## Homo sapiens Protein ELFN1 (ELFN1) [P0C7U0]

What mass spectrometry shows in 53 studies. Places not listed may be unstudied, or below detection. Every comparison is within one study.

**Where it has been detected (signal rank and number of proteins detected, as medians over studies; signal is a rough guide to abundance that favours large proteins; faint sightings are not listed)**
• UPMM2 cells [#640 of 3000 (1 study)]
• urine [#1200 of 2100 (4 studies, 730 to 1500)]
• UPMM3 cells [#1600 of 3200 (1 study)]
• cancer cell lines [#2900 of 7300 (1 study)]
• iPSC-derived neuronal cells [#3000 of 7600 (1 study)]
• U2OS cells [#3200 of 8000 (4 studies, 2900 to 6700)]
• induced neurons [#3900 of 8000 (2 studies, 2000 to 5700)]
• iPSC-derived dopaminergic neurons [#4300 of 8800 (1 study)]
• iPSC-derived neural cells [#4400 of 8300 (1 study)]
• iPSC-derived retinal pigment epithelium [#4200 of 7600 (1 study)]
• neural progenitor cells [#4700 of 7500 (2 studies, 4200 to 5100)]
• iPSC-derived cardiomyocytes [#5700 of 11000 (1 study)]
• prefrontal cortex [#5000 of 8500 (1 study)]
• SH-SY5Y cells [#4800 of 7500 (1 study)]
• KYSE-270 cells [#5100 of 8300 (1 study)]
• MEL202 R625G-DEG cells [#5000 of 7900 (1 study)]
• PANC-1 cells [#5600 of 8400 (1 study)]
• Merkel cell carcinoma xenograft tumor (Homo sapiens with Mus musculus) [#6800 of 11000 (1 study)]

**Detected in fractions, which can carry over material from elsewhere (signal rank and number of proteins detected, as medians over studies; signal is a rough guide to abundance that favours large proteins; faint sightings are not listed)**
• REH cells, cell surface [#89 of 2300 (1 study)]
• BV-173 cells, cell surface [#190 of 2500 (1 study)]
• SUP-B15 cells, cell surface [#190 of 2300 (1 study)]
• MIA PaCa-2 cells, cell surface [#160 of 1300 (1 study)]
• pancreatic stellate cells, cell surface [#500 of 1800 (1 study)]
• urine, extracellular vesicles [#620 of 2800 (2 studies, 450 to 800)]

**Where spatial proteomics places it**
• plasma membrane [U2OS cells, iNeurons]

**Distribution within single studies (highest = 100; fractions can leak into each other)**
• MDA-MB-157 cells 100, CAL-51 cells 39, MCF7 cells 29, BT-20 cells 26, down to HCC38 cells 20
• REH cells cell surface 100, SUP-B15 cells cell surface 28, BV-173 cells cell surface 21, TOM-1 cells cell surface 1, down to SEM cells cell surface 1
• MHH-CALL-4 cells 100, REH cells 45, MHH-CALL-2 cells 32, COG-LL-394h cells 21, down to MOLT-13 cells 2
• U2OS cells 100, HCT116 cells 24, RPE1 cells 13, HEK293T cells 5

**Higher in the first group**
• 14 days of differentiation (PBS) vs undifferentiated, in human neural stem cells differentiated in culture for 14 days vs human neural stem cells in culture: 1.7× (n=3)
• embryoid body differentiation vs undifferentiated stem cells, in embryoid bodies differentiated from human H9 embryonic stem cells vs human H9 embryonic stem cells: 1.4× (n=3)
• replicative senescent vs proliferative, in NP-40-soluble fraction of human IMR90 lung fibroblasts: quantified only in Senescent (n=4)
• replicative senescent vs proliferative, both ATP-supplemented, in NP-40-soluble fraction of human IMR90 lung fibroblasts: quantified only in Senescent ATP (n=4)
• Inflachromene (5 days) vs untreated, in proliferative early-passage human IMR90 lung fibroblasts: quantified only in Inflachromene (n=3)
• replicative senescence vs proliferative cells, in human IMR90 lung fibroblasts: quantified only in Senescent (n=4)
• replicative senescence vs proliferative, both treated with 8 uM Bortezomib for 4 h, in human IMR90 lung fibroblasts: 3.6× (n=4)
• Ngn2-induced neurons (18 days) vs hiPSCs, in human hiPSC-derived Ngn2-induced neurons vs human hiPSCs: 2.4× (n=2)
• day 1 vs day 0 of neuronal differentiation, in H9 human embryonic stem cells differentiating into induced neurons by NGN2 induction: 1.7× (n=2)
• day 2 vs day 0 of neuronal differentiation, in H9 human embryonic stem cells differentiating into induced neurons by NGN2 induction: 2.2× (n=2)
• day 4 vs day 0 of neuronal differentiation, in H9 human embryonic stem cells differentiating into induced neurons by NGN2 induction: 3× (n=2)
• day 6 vs day 0 of neuronal differentiation, in H9 human embryonic stem cells differentiating into induced neurons by NGN2 induction: 3× (n=2); this study has 3 more such comparisons
• day 3 of neuronal differentiation vs undifferentiated iPSCs, in human KOLF2.1J iPSCs differentiated into neurons in culture: 2.8× (n=5)
• day 7 of neuronal differentiation vs undifferentiated iPSCs, in human KOLF2.1J iPSCs differentiated into neurons in culture: 3.3× (n=5)
• day 10 of neuronal differentiation vs undifferentiated iPSCs, in human KOLF2.1J iPSCs differentiated into neurons in culture: 3.9× (n=5)
• day 14 of neuronal differentiation vs undifferentiated iPSCs, in human KOLF2.1J iPSCs differentiated into neurons in culture: 3.5× (n=5); this study has 2 more such comparisons
• day 11 of differentiation vs day 0 iPSCs, in human Ff-I01 iPSCs differentiated into hepatocyte-like cells in 2D culture: 3.9× (n=3)
• day 13 of differentiation vs day 0 iPSCs, in human Ff-I01 iPSCs differentiated into hepatocyte-like cells in 2D culture: 8.2× (n=3)
• day 17 of differentiation vs day 0 iPSCs, in human Ff-I01 iPSCs differentiated into hepatocyte-like cells in 2D culture: 8.2× (n=2)
• day 21 of differentiation vs day 0 iPSCs, in human Ff-I01 iPSCs differentiated into hepatocyte-like cells in 2D culture: 3.6× (n=3)
• differentiated vs undifferentiated, wild type, in human SH-SY5Y neuroblastoma cells: quantified only in Diff WT (n=3)

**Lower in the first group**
• term vs second trimester gestation, in extracellular vesicles isolated from human amniotic fluid: quantified only in Second trimester (n=6)
• Q-VD-OPh vs DMSO vehicle, in normal human epidermal keratinocytes cultured from neonatal foreskin: quantified only in DMSO vehicle (n=3)
• CL1-5 cell line vs CL1-0 cell line, in membrane proteins from human lung adenocarcinoma cell lines: quantified only in CL1-0 (n=3)
• RMC-7977 (168 h) vs DMSO, in human PANC-1 pancreatic cancer cells: 1.9× (n=3)
• 12 h after enzymatic dissociation vs undissociated monolayer, in human induced pluripotent stem cell-derived retinal pigment epithelium monolayers: 1.6× (n=3)
• 48 h after enzymatic dissociation vs undissociated monolayer, in human induced pluripotent stem cell-derived retinal pigment epithelium monolayers: 1.3× (n=3)

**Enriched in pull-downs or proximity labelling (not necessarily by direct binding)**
• wild-type KRAS PhastID pull-down vs no-bait control, in PhastID proximity-labeling streptavidin pull-downs from human A549 cells: quantified only in KRAS WT bait (n=3)
• KRAS G12C PhastID pull-down vs no-bait control, in PhastID proximity-labeling streptavidin pull-downs from human A549 cells: quantified only in KRAS G12C bait (n=3)
• TurboID-TMEM120A vs TurboID-NES, in streptavidin pull-downs from ER membrane fractions of human HEK293T cells treated with oleic acid: 5.2× (n=3)
• surface-biotinylated capture vs control capture, hypoxia, in streptavidin pull-downs from patient-derived glioblastoma culture U3017MG: 30× (n=3)
• endocytosed biotinylated capture vs control capture, hypoxia, in streptavidin pull-downs from patient-derived glioblastoma culture U3017MG: 9.9× (n=3)

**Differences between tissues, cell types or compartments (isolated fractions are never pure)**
• nucleus vs cytosol, in human neural stem cells: 1.5× higher (n=4)

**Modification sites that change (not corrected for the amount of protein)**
• S461 phosphorylation (P0C7U0): vvDD-IL2 vaccinia virus infection vs mock, in human PANC-1 pancreatic carcinoma cells: 1.3× higher (n=4)
• S461 phosphorylation (P0C7U0): 4 days vs 0 min of differentiation, in human pluripotent stem cells differentiating into cerebral organoids: 3.5× higher (n=4)
• S461 phosphorylation (P0C7U0): 8 days vs 0 min of differentiation, in human pluripotent stem cells differentiating into cerebral organoids: 5.3× higher (n=4)
• S629 phosphorylation (P0C7U0): 4 days vs 0 min of differentiation, in human pluripotent stem cells differentiating into cerebral organoids: 2.8× higher (n=4)
• S629 phosphorylation (P0C7U0): 8 days vs 0 min of differentiation, in human pluripotent stem cells differentiating into cerebral organoids: 5.1× higher (n=4)
• S648 phosphorylation (P0C7U0): vvDD-IL2 vaccinia virus infection vs mock, in human PANC-1 pancreatic carcinoma cells: 1.4× higher (n=4)
• S648 phosphorylation (P0C7U0): 4 days vs 0 min of differentiation, in human pluripotent stem cells differentiating into cerebral organoids: 2× higher (n=4)
• S648 phosphorylation (P0C7U0): 8 days vs 0 min of differentiation, in human pluripotent stem cells differentiating into cerebral organoids: 3.6× higher (n=4)